Mus musculus Cdk5rap3 – CDK5 regulatory subunit-associated protein 3

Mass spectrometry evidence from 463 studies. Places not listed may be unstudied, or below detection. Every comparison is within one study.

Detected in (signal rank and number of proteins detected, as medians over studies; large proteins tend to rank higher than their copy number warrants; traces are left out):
fetal liver HSPCs [#220 of 3800 (1 study)]
colon epithelium (Mus musculus with Citrobacter rodentium) [#700 of 6300 (1 study)]
Paneth cells (Mus musculus with Salmonella enterica) [#640 of 4600 (1 study)]
pancreas [#710 of 4800 (4 studies, 640 to 890)]
Paneth cells [#700 of 4600 (1 study)]
cortical astrocytes [#910 of 6500 (1 study)]
cortical thymic epithelial cells [#610 of 2900 (1 study)]
submandibular gland [#720 of 3900 (1 study)]
Th17 cells [#910 of 6000 (1 study)]
Hepa 1-6 cells [#1100 of 7800 (1 study)]
pancreatic islets [#970 of 5700 (6 studies, 700 to 1200)]
lacrimal gland [#510 of 1500 (1 study)]
NSC-34 cells [#1100 of 6300 (1 study)]
colon (Mus musculus with Citrobacter rodentium) [#970 of 4700 (1 study)]
N9 microglia [#1300 of 6300 (1 study)]
B16 cells [#1200 of 5600 (1 study)]
colon epithelial cells [#1300 of 5800 (4 studies, 1100 to 1600)]
spinal cord macrophages [#1600 of 8400 (1 study)]
sublingual gland [#1100 of 3900 (1 study)]
type II pneumocytes [#730 of 1600 (1 study)]
forebrain excitatory neurons [#1300 of 4700 (1 study)]
gastric epithelial cells [#1200 of 4400 (1 study)]
neuroblastoma tumor [#1800 of 8200 (2 studies, 670 to 2900)]
round spermatids [#1600 of 6100 (2 studies, 1100 to 2000)]
lung fibroblasts [#1700 of 7100 (1 study)]
Y1 cells [#1200 of 3400 (1 study)]
primary hepatocytes [#1500 of 4900 (2 studies, 1200 to 1800)]
hepatocytes [#1400 of 3900 (5 studies, 1100 to 1700)]
hepatoma cells [#2100 of 8600 (1 study)]
testis [#1600 of 5200 (9 studies, middle half 1500 to 2000)]
liver sinusoidal endothelial cells [#1800 of 6500 (1 study)]
liver [#1600 of 5100 (81 studies, middle half 1400 to 1900)]
spermatocytes [#1900 of 7000 (1 study)]
primary neurons [#2200 of 9200 (1 study)]
prostate [#1300 of 3100 (2 studies, 870 to 1700)]
Th2 cells [#2000 of 7200 (2 studies, 1700 to 2200)]
marginal zone B cells [#1600 of 4900 (1 study)]
splenic marginal zone B cells [#1600 of 4900 (1 study)]
intestinal epithelial cells [#2000 of 7300 (1 study)]
diaphragm [#1900 of 6100 (1 study)]
lens [#1400 of 3100 (2 studies)]
small intestine [#1900 of 6000 (2 studies, 1500 to 2300)]
MH22a cells [#2000 of 6300 (1 study)]
lineage-negative bone marrow cells [#1600 of 4000 (1 study)]
pancreatic cancer organoids [#1800 of 5100 (1 study)]
gonadal white adipocytes [#2300 of 7600 (1 study)]
intestine [#2300 of 7600 (3 studies, 1800 to 2300)]
ML-1 cells [#2200 of 7000 (1 study)]
splenic red pulp macrophages [#2100 of 6400 (1 study)]
heart left ventricle [#1900 of 5100 (2 studies, 1500 to 2200)]
nucleus pulposus [#1700 of 4300 (1 study)]
glomeruli [#2600 of 9700 (1 study)]
MIN6 cells [#2000 of 5600 (2 studies, 1300 to 2700)]
skin fibroblasts [#2000 of 5400 (1 study)]
pancreatic epithelial cells [#2000 of 5400 (1 study)]
mini-oocytes [#2100 of 6000 (1 study)]
dorsal root ganglion [#2400 of 7900 (3 studies, 1900 to 2500)]
IMG microglial cells [#2400 of 7700 (2 studies, 2100 to 2800)]
C2C12 myotubes [#2000 of 5400 (2 studies, 1700 to 2400)]
muscle-tendon junction [#1600 of 3400 (1 study)]
colon [#2200 of 6100 (6 studies, 1600 to 3100)]
Neuro-2a cells [#2300 of 6900 (3 studies, 2100 to 3100)]
activated B cells [#2500 of 7800 (2 studies, 2400 to 2500)]
MEF cells [#2000 of 5100 (1 study)]
liver-recruited macrophages [#1900 of 4600 (1 study)]
KP-1 cells [#1700 of 3600 (1 study)]
late 2-cell embryo [#2000 of 5200 (2 studies, 1500 to 2600)]
tendon [#1700 of 3600 (1 study)]
retinal progenitor cells [#2000 of 4700 (1 study)]
late 1-cell embryo [#2100 of 5200 (2 studies, 1600 to 2600)]
spinal cord stem cell cultures [#2000 of 4900 (1 study)]
peritoneal mast cells [#2000 of 4700 (1 study)]
tenocytes [#2300 of 6200 (1 study)]
peritoneal exudate cells [#2000 of 4700 (1 study)]
bEnd.3 cells [#2100 of 5300 (2 studies, 1700 to 2600)]
microglia [#2300 of 6300 (7 studies, 1600 to 3200)]
cerebral microvessels [#1400 of 2300 (1 study)]
fibroblasts [#2400 of 6400 (2 studies, 1500 to 3300)]
MII oocytes [#2200 of 5200 (2 studies, 1700 to 2700)]
paw skin [#2500 of 6900 (2 studies, 2100 to 2900)]
ileum [#2400 of 6100 (1 study)]
gonadal adipose tissue [#2400 of 6400 (1 study)]
spleen B cells [#2300 of 5900 (2 studies, 2100 to 2600)]
alveolar type 2 cells [#1900 of 3700 (1 study)]
small intestine epithelium [#2100 of 4900 (1 study)]
spleen [#2500 of 6600 (11 studies, middle half 2000 to 3300)]
spermatogonia [#2400 of 5900 (2 studies, 2300 to 2500)]
stomach [#2700 of 7700 (3 studies, 2300 to 3000)]
bone marrow-derived macrophages [#2400 of 6100 (9 studies, middle half 2300 to 2700)]
mast cells [#2500 of 6600 (1 study)]
peritoneal macrophages [#2600 of 6800 (1 study)]
natural killer cells [#2100 of 4600 (2 studies, 2000 to 2200)]
cultured microglia [#2600 of 7000 (1 study)]
podocytes [#2300 of 5500 (2 studies, 1900 to 2800)]
lung tumor [#2400 of 5500 (1 study)]
lymph node T cells [#2700 of 7000 (1 study)]
full-grown oocytes [#2100 of 4200 (1 study)]
cytotoxic T cells [#2600 of 6600 (5 studies, 2300 to 3500)]
large intestine [#2700 of 7300 (1 study)]
bone marrow-derived dendritic cells (Mus musculus with Murine coronavirus) [#1600 of 2600 (1 study)]
embryonic fibroblasts [#2600 of 6400 (17 studies, middle half 2400 to 3400)]
subcutaneous adipose tissue [#2600 of 6200 (2 studies, 1800 to 3400)]
hematopoietic progenitor cells [#2600 of 6600 (1 study)]
macrophages [#2400 of 5500 (2 studies, 1800 to 3000)]
CD4+ T cells [#2800 of 7100 (6 studies, 1400 to 3900)]
T cells [#2600 of 6100 (3 studies, 2400 to 3800)]
forebrain [#2900 of 7600 (1 study)]
preosteoclasts [#2500 of 5600 (1 study)]
B16-F10 cells [#2800 of 7400 (1 study)]
gastruloids [#2300 of 5000 (1 study)]
iKras PDAC cells [#2400 of 5100 (1 study)]
epididymal white adipose tissue [#2500 of 5500 (4 studies, 1300 to 3200)]
LLC cells [#2500 of 5500 (1 study)]
KPK cells [#2000 of 3700 (1 study)]
forearm bone [#2700 of 6400 (1 study)]
activated splenocytes [#2400 of 5000 (1 study)]
ovary [#3000 of 7900 (1 study)]
proximal colon [#2600 of 5900 (1 study)]
lung [#2600 of 6000 (14 studies, middle half 2400 to 3000)]
neocortex [#2500 of 5100 (1 study)]
femur [#2700 of 6200 (1 study)]
Hoxb8-derived macrophages [#2500 of 5100 (2 studies, 2100 to 2800)]
mIMCD3 cells [#2500 of 5400 (1 study)]
leukemia stem cells [#2700 of 6100 (2 studies, 1800 to 3500)]
activated CD4+ T cells [#2400 of 4800 (1 study)]
kidney tubules [#2700 of 6100 (2 studies, 2400 to 3000)]
distal colon [#2700 of 6000 (1 study)]
naive CD4+ T cells [#2300 of 4500 (1 study)]
B cells [#2700 of 6000 (3 studies, 1400 to 3400)]
pluripotent stem cells [#2900 of 7000 (1 study)]
GT1-7 cells [#2300 of 4200 (1 study)]
bone marrow-derived dendritic cells [#1900 of 2900 (2 studies, 1600 to 2200)]
skeletal muscle [#2400 of 4600 (5 studies, 1500 to 2600)]
spleen T cells [#2100 of 3300 (1 study)]
heart [#2400 of 4400 (14 studies, middle half 1900 to 3000)]
cardiomyocytes [#2700 of 5800 (2 studies, 2400 to 3100)]
embryonic stem cells [#2600 of 5100 (20 studies, middle half 2200 to 3100)]
calvarial osteoblasts [#2500 of 4800 (1 study)]
cecum [#2300 of 4200 (1 study)]
anterior presomitic mesoderm [#3100 of 7500 (1 study)]
CD8+ T cells [#3000 of 6800 (10 studies, middle half 2400 to 3300)]
NIH-3T3 cells [#2700 of 5700 (5 studies, 1800 to 3500)]
glomerular endothelial cells [#2300 of 4000 (1 study)]
kidney glomerulus [#3400 of 8800 (1 study)]
liver endothelial cells [#2400 of 4100 (1 study)]
calvaria [#2500 of 4600 (1 study)]
embryo head [#3200 of 7400 (1 study)]
sciatic nerve [#3100 of 6700 (4 studies, 2100 to 3200)]
striatum [#3100 of 6700 (4 studies, 2400 to 3500)]
visceral adipose tissue [#3500 of 8700 (1 study)]
E0771 cells [#2900 of 6000 (1 study)]
neural retina [#3000 of 6200 (2 studies, 2600 to 3400)]
kidney [#2900 of 5900 (16 studies, middle half 2300 to 3600)]
embryo [#2800 of 5400 (2 studies, 2500 to 3100)]
posterior presomitic mesoderm [#3300 of 7400 (1 study)]
thalamus [#3600 of 8800 (1 study)]
kidney medullary cells [#2500 of 4200 (1 study)]
thymus [#3400 of 7900 (2 studies, 2900 to 3900)]
cardiac outflow tract [#3100 of 6200 (1 study)]
sperm [#2500 of 4200 (1 study)]
cortical neurons [#3200 of 6900 (3 studies, 2600 to 4700)]
pelvis [#3000 of 6100 (1 study)]
blastocyst [#2600 of 4400 (3 studies, 1900 to 3300)]
C2C12 cells [#3000 of 6100 (2 studies, 2800 to 3300)]
intestinal organoids [#2700 of 4600 (3 studies, 1900 to 3100)]
jejunum [#3400 of 7600 (2 studies, 3400 to 3500)]
astrocytes [#3300 of 6800 (2 studies, 3000 to 3500)]
somites [#3400 of 7500 (1 study)]
immortalized macrophages [#2800 of 4900 (1 study)]
bone marrow inflammatory monocytes [#3300 of 6700 (1 study)]
bone marrow monocytes [#2600 of 4100 (1 study)]
thoracic aorta [#3600 of 7900 (1 study)]
mesangial cells [#2400 of 3500 (1 study)]
left atrium [#3000 of 5500 (1 study)]
blood basophils [#2500 of 3700 (1 study)]
AML cells [#3000 of 5600 (1 study)]
RAW264.7 cells [#2900 of 5100 (4 studies, 1400 to 3300)]
alveolar macrophages [#2600 of 4000 (1 study)]
right atrium [#3100 of 5500 (1 study)]
cortex [#3400 of 6700 (1 study)]
retina [#3100 of 5400 (6 studies, 1900 to 4100)]
head [#3200 of 5800 (1 study)]
neural stem cells [#2600 of 4000 (3 studies, 910 to 3200)]
naive CD8+ T cells [#2900 of 4700 (2 studies)]
BMA3.1A7 cells [#3100 of 5500 (1 study)]
brain endothelial cells [#3400 of 6400 (2 studies, 3100 to 3600)]
subcutaneous white adipose tissue [#3300 of 6100 (3 studies, 2800 to 4000)]
brown adipose tissue [#3100 of 5300 (6 studies, 1400 to 4100)]
prefrontal cortex [#3300 of 6200 (3 studies, 3000 to 3400)]
hippocampus [#3400 of 6300 (8 studies, middle half 3200 to 3700)]
lung neutrophils [#2600 of 3800 (1 study)]
immortalized bone marrow-derived macrophages [#3000 of 5100 (3 studies, 940 to 3400)]
J774A.1 cells [#3300 of 5900 (1 study)]
blood progenitor cells [#3900 of 8300 (1 study)]
BV-2 cells [#3600 of 7100 (2 studies)]
spinal cord neural stem cells [#3100 of 5400 (1 study)]
soleus muscle [#3000 of 5000 (3 studies, 2300 to 3200)]
T-cell blasts [#2800 of 4100 (1 study)]
right ventricle [#3000 of 4900 (2 studies, 2800 to 3200)]
adipose tissue [#3500 of 6500 (1 study)]
Hoxb8 progenitor cells [#3000 of 4800 (1 study)]
gastrocnemius muscle [#2900 of 4300 (2 studies, 2100 to 3600)]
brain [#3600 of 6700 (18 studies, middle half 3000 to 3900)]
bone marrow [#3900 of 7600 (2 studies, 3800 to 4000)]
hippocampal neurons [#4000 of 8000 (1 study)]
primary myoblasts [#3500 of 6000 (1 study)]
LM3 cells [#3400 of 5800 (1 study)]
Ba/F3 cells [#3300 of 5300 (2 studies, 3200 to 3400)]
pericytes [#3200 of 5000 (1 study)]
γδT17 cells [#3600 of 6100 (1 study)]
pancreatic cancer cells [#3900 of 7100 (1 study)]
cerebral cortex [#3800 of 6800 (5 studies, 3500 to 4900)]
cerebellum [#3900 of 6900 (3 studies, 3800 to 4100)]
muscle stem cells [#3600 of 5900 (2 studies, 3300 to 3900)]
midbrain [#3400 of 5100 (1 study)]
aorta [#3300 of 4800 (1 study)]
left ventricle [#3400 of 4900 (3 studies, 2800 to 3400)]
MutuDC cells [#3800 of 6400 (1 study)]
hypothalamus [#4400 of 7100 (3 studies, 3900 to 4600)]
CGR8 cells [#4200 of 6000 (1 study)]
glomerulus [#4600 of 7200 (2 studies, 3800 to 5400)]
mammary xenograft tumor (Homo sapiens with Mus musculus) [#5500 of 8100 (1 study)]

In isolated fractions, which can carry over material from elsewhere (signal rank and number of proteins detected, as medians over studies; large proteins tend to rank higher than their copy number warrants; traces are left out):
testis, 80S ribosomes [#310 of 1400 (1 study)]
T-cell blasts, exosomes [#790 of 3500 (1 study)]
bone marrow, membranes [#1300 of 8500 (1 study)]
mesothelial cells, membranes [#1300 of 6000 (1 study)]
liver, cytoplasm [#1700 of 6600 (1 study)]
liver, nuclear extract [#1800 of 6500 (1 study)]
brain microvessels, microvascular fragments [#2500 of 9100 (1 study)]

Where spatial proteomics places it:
endoplasmic reticulum and golgi apparatus [E14TG2a cells]
endoplasmic reticulum [cortical neurons]

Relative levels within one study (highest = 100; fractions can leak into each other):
liver 100, kidney 46, brain 32
small intestine 100, stomach 67, gonadal adipose tissue 61, liver 57, down to heart 24
fractions of neural stem cells: nucleus 100, whole 49, cytosol 27

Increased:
TLR9 ligand added vs none, in wild-type B cells stimulated with anti-IgM and anti-CD40 — splenic CD23+ B cells from mice, purified and stimulated in vitro — 1.3-fold (n=4)
heterozygous Chchd10 mutant knock-in vs wild type — heart tissue of mice — 1.3-fold (n=4)
differentiated enterocyte-like state (Wnt inhibition with IWP-2) vs crypt-like state (Wnt stimulation with CHIR99021) — mini-gut organoids grown from mouse Lgr5+ intestinal stem cells in Matrigel — 1.6-fold (n=3)
differentiated (Wnt inhibition, IWP-2) vs crypt-like (Wnt stimulation, CHIR99021) — mini-gut organoids grown in Matrigel from mouse Lgr5+ intestinal stem cells — 1.6-fold (n=3)
Slc33a1 knockout with empty vector vs Slc33a1 cDNA add-back — Slc33a1 knockout KPK mouse lung cancer cells — 1.5-fold (n=3)
24 h 2D culture of primary hepatocytes vs whole liver — primary hepatocytes isolated from liver of adult male C57BL/6NTac mice and 2D-cultured vs liver of adult male C57BL/6NTac mice — 2.2-fold (n=8)
zygotene vs leptotene spermatocytes — sorted male germ cells from mouse testis — 1.5-fold (n=3)
smooth muscle-specific LRP1 knockout vs wild type — superior mesenteric artery of 14-week-old mice — quantified only in LRP1 knockout (n=4)

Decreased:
LPS (48 h) vs untreated, wild type — bone marrow-derived macrophages from mice — 2.3-fold (n=3)
day 3 vs day 0 of reprogramming, CYLD-deficient — mouse embryonic fibroblasts and early iPSC colonies during reprogramming with Yamanaka factors — 1.9-fold (n=3)
48 h of epiblast-like cell induction vs untreated — mouse embryonic stem cells (E14TG2a) differentiated towards epiblast-like cells — 1.6-fold (n=4)
epiblast-like stem cells (72 h) vs 2iL ground state — mouse E14Tg2a embryonic stem cells — 1.7-fold (n=3)
epiblast-like cells (48 h differentiation) vs naive embryonic stem cells, both wild type — epiblast-like cells differentiated for 48 h from mouse J1 embryonic stem cells vs naive mouse J1 embryonic stem cells cultured in 2i/LIF — 1.7-fold (n=3)
RDEB vs wild type, 3-4 weeks old — forepaws of mice — 2.7-fold (n=3)
day 4 neutrophils vs day 0 progenitors, control cells — neutrophils differentiated from mouse Hoxb8 cells for 4 days vs mouse Hoxb8 cell-derived progenitors, before differentiation — 1.7-fold (n=3)
Pam3CSK4 priming then transfected Kdo2-lipid A vs untreated — immortalized bone-marrow-derived macrophages from mice — 1.7-fold (n=3)
Pam3CSK4 priming then transfected lipid IVa vs untreated — immortalized bone-marrow-derived macrophages from mice — 1.5-fold (n=3)
liver-specific Lonp1 knockout vs wild type — liver of mice — 1.6-fold (n=3)
osmotic stress (sucrose 450 mosm/L, 24 h) vs control medium, both mock transfected — mouse embryonic fibroblast (MEF) cells — 1.5-fold (n=5)
E15.5 vs E14 — neocortex lysate of CD-1 mice — 1.6-fold (n=3)
postnatal day 15 vs day 10 — oocytes isolated from mouse ovaries — 2.3-fold (n=6)
round spermatids vs late diplotene spermatocytes — sorted male germ cells from mouse testis — 1.6-fold (n=3)

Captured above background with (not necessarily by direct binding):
ATG7(1) pull-down vs empty vector pull-down — anti-FLAG pull-downs from Atg7 knockout mouse embryonic fibroblasts — 2.2-fold (n=3)
FLAG-MTFP1 pull-down vs wild-type control pull-down — anti-FLAG co-immunoprecipitates from liver mitochondria of mice — quantified only in FLAG-MTFP1 IP (n=5)
Anxa1-Cre APEX2 pull-down vs Cre-negative control, Lrrk2 G2019S vehicle — streptavidin pull-downs of APEX2-biotinylated proteins from the striatum of adult mice with Anxa1-Cre-targeted dopamine axons — quantified only in G2019S vehicle (n=3)
Anxa1-Cre APEX2 pull-down vs Cre-negative control, Lrrk2 G2019S vehicle — streptavidin pull-downs of APEX2-biotinylated proteins from the substantia nigra pars compacta of adult mice with Anxa1-Cre-targeted dopamine neurons — quantified only in G2019S vehicle (n=3)

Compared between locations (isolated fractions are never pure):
dorsal spinal cord vs dorsal root ganglia — Mus musculus — 1.7-fold lower (n=6)
kidney vs brain — Mus musculus — 1.9-fold higher (n=2)
kidney vs brain — Mus musculus — 1.4-fold higher (n=2)
kidney vs liver, ZT4 — Mus musculus nuclear extract — 1.6-fold lower (n=3)
kidney vs liver, ZT7 — Mus musculus nuclear extract — 2.2-fold lower (n=3)
kidney vs liver, ZT10 — Mus musculus nuclear extract — 2.4-fold lower (n=3)
left atrium vs left ventricle — heart tissue of mice — 1.6-fold higher (n=3)
liver vs brain — Mus musculus — 2.3-fold higher (n=2)
liver vs brain — Mus musculus — 3.1-fold higher (n=2)
lung vs liver, ZT7 — Mus musculus nuclear extract — 2.8-fold lower (n=3)
lung vs liver, ZT10 — Mus musculus nuclear extract — 2-fold lower (n=3)
nucleus vs whole cell input — mouse neural stem cells — 2-fold higher (n=4)
nucleus vs cytosol — mouse neural stem cells — 3-fold higher (n=4)
pDC vs cDC1 — Mus musculus — 1.5-fold higher (n=4)
TIS vs parental cell lysate — Mus musculus T-cell blasts — 6-fold higher (n=3)
exosomes vs parental cell lysate — Mus musculus T-cell blasts — 5-fold higher (n=3)
exosomes vs parental cell lysate — Mus musculus T-cell blasts — 18-fold higher (n=3)
thymus vs spleen — Mus musculus — 2-fold lower (n=3)